Title: Staphylococcus aureus SAUSA300_0541 – Deoxynucleoside kinase family protein

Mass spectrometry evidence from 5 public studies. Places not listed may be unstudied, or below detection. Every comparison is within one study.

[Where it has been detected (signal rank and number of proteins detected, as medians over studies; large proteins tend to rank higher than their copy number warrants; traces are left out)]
cultured cells — no. 850 of 1500 (5 studies, 560 to 940)

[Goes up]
Staphylococcus aureus USA300 LAC wild-type cells grown in TSB; 500 µM 2,2-dipyridyl (6 h) vs untreated: 1.8× (n=3)

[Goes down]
cells of Staphylococcus aureus USA300 LAC grown in TSB; 16 h vs 3 h of growth: 1.5× (n=4)